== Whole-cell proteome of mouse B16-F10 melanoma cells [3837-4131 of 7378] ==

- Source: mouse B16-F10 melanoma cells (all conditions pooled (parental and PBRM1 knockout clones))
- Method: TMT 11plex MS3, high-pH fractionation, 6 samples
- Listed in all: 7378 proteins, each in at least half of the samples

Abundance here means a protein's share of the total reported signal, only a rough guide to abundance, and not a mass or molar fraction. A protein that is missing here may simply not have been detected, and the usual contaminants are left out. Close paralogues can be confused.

- Tle3 [54 ppm]
- Pik3ca [54 ppm]
- Fntb [54 ppm]
- Cfap418 [54 ppm]
- Hspa13 [54 ppm]
- Adam17 [54 ppm]
- Sin3b [54 ppm]
- Mttp [54 ppm]
- Gkap1 [54 ppm]
- Senp6 [54 ppm]
- Acot2 [54 ppm]
- Setd6 [54 ppm]
- Chkb [54 ppm]
- Pik3r1 [54 ppm]
- Stk4 [54 ppm]
- Nufip1 [54 ppm]
- Lsm7 [54 ppm]
- Sec11c [54 ppm]
- Osbpl8 [54 ppm]
- Mapk12 [54 ppm]
- Haus2 [54 ppm]
- Qtrt2 [54 ppm]
- Naa38 [54 ppm]
- Mrpl51 [54 ppm]
- Rbm3 [54 ppm]
- Ap1g2 [54 ppm]
- Pdrg1 [54 ppm]
- Ak4 [54 ppm]
- Taf5 [54 ppm]
- Ift81 [54 ppm]
- Ccdc134 [53 ppm]
- Mdp1 [53 ppm]
- Tgm2 [53 ppm]
- Man2b2 [53 ppm]
- Gpn1 [53 ppm]
- Met [53 ppm]
- Tbck [53 ppm]
- Qsox2 [53 ppm]
- Gtpbp8 [53 ppm]
- Mtcl3 [53 ppm]
- Dhps [53 ppm]
- Hypk [53 ppm]
- Mterf3 [53 ppm]
- Rbfox2 [53 ppm]
- Prkab1 [53 ppm]
- Scamp1 [53 ppm]
- Rbks [53 ppm]
- Lmf2 [53 ppm]
- Urod [53 ppm]
- Mxra7 [53 ppm]
- Chm [53 ppm]
- Chd6 [53 ppm]
- Coq3 [53 ppm]
- Urgcp [53 ppm]
- Rpp38 [53 ppm]
- Snx19 [53 ppm]
- Rp2 [53 ppm]
- Gspt2 [53 ppm]
- Nrde2 [53 ppm]
- Stxbp4 [53 ppm]
- Lmbrd2 [53 ppm]
- Abitram [53 ppm]
- Lonp2 [53 ppm]
- Borcs5 [53 ppm]
- Babam1 [53 ppm]
- Trmt61a [52 ppm]
- Pmvk [52 ppm]
- Ubxn6 [52 ppm]
- Utp23 [52 ppm]
- Tbce [52 ppm]
- Uckl1 [52 ppm]
- Med27 [52 ppm]
- Mettl3 [52 ppm]
- Tmco1 [52 ppm]
- Surf2 [52 ppm]
- Mrps23 [52 ppm]
- Snapin [52 ppm]
- Pdcd4 [52 ppm]
- Gins3 [52 ppm]
- Atg16l1 [52 ppm]
- Ptprs [52 ppm]
- Apoo [52 ppm]
- Pde4dip [52 ppm]
- Ap1s1 [52 ppm]
- Csad [52 ppm]
- Dnal1 [52 ppm]
- Arhgap30 [52 ppm]
- Baz2b [52 ppm]
- Wdr62 [52 ppm]
- Nubp1 [52 ppm]
- Ascc1 [52 ppm]
- Snx7 [52 ppm]
- Nbr1 [52 ppm]
- Coa3 [52 ppm]
- Steep1 [52 ppm]
- Nudt1 [52 ppm]
- Spdl1 [52 ppm]
- Polr1c [52 ppm]
- Prorsd1 [52 ppm]
- Ahcyl1 [52 ppm]
- Rab5if [52 ppm]
- Casp7 [52 ppm]
- Mtco2 [52 ppm]
- Clybl [52 ppm]
- Gmeb2 [52 ppm]
- Tmem97 [52 ppm]
- Psmb3 [52 ppm]
- Tm9sf4 [52 ppm]
- Ccnl1 [51 ppm]
- Bmpr2 [51 ppm]
- Herc6 [51 ppm]
- Dixdc1 [51 ppm]
- Kdm6a [51 ppm]
- Trappc2l [51 ppm]
- Brip1 [51 ppm]
- Rb1 [51 ppm]
- Ctu1 [51 ppm]
- Inpp1 [51 ppm]
- Prkacb [51 ppm]
- Retsat [51 ppm]
- Slc16a3 [51 ppm]
- Cep350 [51 ppm]
- Sirt2 [51 ppm]
- Dtnbp1 [51 ppm]
- Uimc1 [51 ppm]
- Ndufs8 [51 ppm]
- Golph3 [51 ppm]
- Nipbl [51 ppm]
- Uba5 [51 ppm]
- Dna2 [51 ppm]
- Mpv17 [51 ppm]
- Brms1l [51 ppm]
- Bloc1s1 [51 ppm]
- Gga3 [51 ppm]
- Snx15 [51 ppm]
- Camk2g [51 ppm]
- Cbx6 [51 ppm]
- Snrpd3 [51 ppm]
- Stk25 [51 ppm]
- Tpp1 [51 ppm]
- Dhx57 [51 ppm]
- Abhd16a [51 ppm]
- Rsl24d1 [51 ppm]
- Arl6ip5 [51 ppm]
- Bcat1 [51 ppm]
- Abcb8 [51 ppm]
- Arrb2 [51 ppm]
- Plpbp [51 ppm]
- Tmem263 [51 ppm]
- Tmod1 [50 ppm]
- Robo1 [50 ppm]
- Atp6ap1 [50 ppm]
- Efcab7 [50 ppm]
- Tomm22 [50 ppm]
- rp9 [50 ppm]
- Prkaca [50 ppm]
- Nxn [50 ppm]
- Dnajc1 [50 ppm]
- Ndufb10 [50 ppm]
- Arhgef18 [50 ppm]
- Sirt5 [50 ppm]
- Nudt2 [50 ppm]
- Ift22 [50 ppm]
- Trim25 [50 ppm]
- Nudt3 [50 ppm]
- Jam3 [50 ppm]
- Nsl1 [50 ppm]
- Rin3 [50 ppm]
- Lamp2 [50 ppm]
- Abhd11 [50 ppm]
- Pask [50 ppm]
- Brd8 [50 ppm]
- Fads1 [50 ppm]
- Maea [50 ppm]
- Nadk [50 ppm]
- Dnajc16 [50 ppm]
- Ppcs [50 ppm]
- Ctbp2 [50 ppm]
- Camlg [50 ppm]
- Eef1akmt1 [50 ppm]
- Chpf [50 ppm]
- Gpr108 [50 ppm]
- Tbc1d13 [50 ppm]
- Atxn3 [50 ppm]
- Cdkn2c [50 ppm]
- Ccm2 [50 ppm]
- Pole2 [50 ppm]
- Slc1a4 [50 ppm]
- Ctdspl2 [49 ppm]
- Trip6 [49 ppm]
- Cpeb4 [49 ppm]
- Chka [49 ppm]
- Prkx [49 ppm]
- Ess2 [49 ppm]
- Bnip1 [49 ppm]
- Pan3 [49 ppm]
- Tp53bp2 [49 ppm]
- Usp40 [49 ppm]
- Smg5 [49 ppm]
- Lama4 [49 ppm]
- Rere [49 ppm]
- Appl1 [49 ppm]
- Phpt1 [49 ppm]
- Tlk1 [49 ppm]
- Clk3 [49 ppm]
- Pdcd10 [49 ppm]
- Pms2 [49 ppm]
- Mrtfb [49 ppm]
- Rbm45 [49 ppm]
- Ap3s2 [49 ppm]
- Znf346 [49 ppm]
- Gpr107 [49 ppm]
- Ubac2 [49 ppm]
- Dcp2 [49 ppm]
- Tor1aip2 [49 ppm]
- Rmnd5a [49 ppm]
- Inpp5f [49 ppm]
- Pacsin3 [49 ppm]
- Dzip3 [49 ppm]
- Cdca2 [49 ppm]
- Lhpp [49 ppm]
- Snx33 [49 ppm]
- Abat [49 ppm]
- Paip2 [49 ppm]
- Rer1 [49 ppm]
- Mtnd4 [49 ppm]
- Q91WD4 (UPF0415 protein C7orf25 homolog) [49 ppm]
- Fcho2 [49 ppm]
- Mapk9 [49 ppm]
- Ttc33 [48 ppm]
- Lrch1 [48 ppm]
- Fnbp4 [48 ppm]
- Arhgap12 [48 ppm]
- Acad10 [48 ppm]
- Glul [48 ppm]
- Arhgap28 [48 ppm]
- Tfb2m [48 ppm]
- Creld1 [48 ppm]
- Arhgap31 [48 ppm]
- Ncs1 [48 ppm]
- Dhdds [48 ppm]
- Dctn6 [48 ppm]
- Dynlt1 [48 ppm]
- Arhgef10 [48 ppm]
- Sulf2 [48 ppm]
- Rfx1 [48 ppm]
- Nubpl [48 ppm]
- Ankrd11 [48 ppm]
- Rbm7 [48 ppm]
- Ube2g1 [48 ppm]
- Psmg4 [48 ppm]
- Adamts1 [48 ppm]
- Tcaf2 [48 ppm]
- Dus1l [48 ppm]
- Hmces [48 ppm]
- Lin7c [48 ppm]
- Gng10 [48 ppm]
- Mcrs1 [48 ppm]
- Bcl7b [48 ppm]
- Rab3ip [48 ppm]
- Nckap5l [48 ppm]
- Tpmt [48 ppm]
- Slc2a3 [48 ppm]
- Tmem259 [48 ppm]
- Cox15 [48 ppm]
- Haus8 [47 ppm]
- Numb [47 ppm]
- Hsdl1 [47 ppm]
- Gbp2 [47 ppm]
- Znf512 [47 ppm]
- Traf2 [47 ppm]
- Pld1 [47 ppm]
- Ptgr2 [47 ppm]
- Cln5 [47 ppm]
- Hif1an [47 ppm]
- Taf2 [47 ppm]
- Coil [47 ppm]
- Q9CRC3 (UPF0235 protein C15orf40 homolog) [47 ppm]
- Tsc22d4 [47 ppm]
- Cirbp [47 ppm]
- Fam76a [47 ppm]
- Psmf1 [47 ppm]
- Rps27a [47 ppm]
- Asb6 [47 ppm]
- Uxs1 [47 ppm]
- Emc2 [47 ppm]
- Spryd7 [47 ppm]
- Chmp5 [47 ppm]
- Pex11b [47 ppm]
- Tfb1m [47 ppm]
- Dph2 [47 ppm]
- Mrpl9 [47 ppm]
- Rtf2 [47 ppm]
- Pter [47 ppm]
- Spc24 [47 ppm]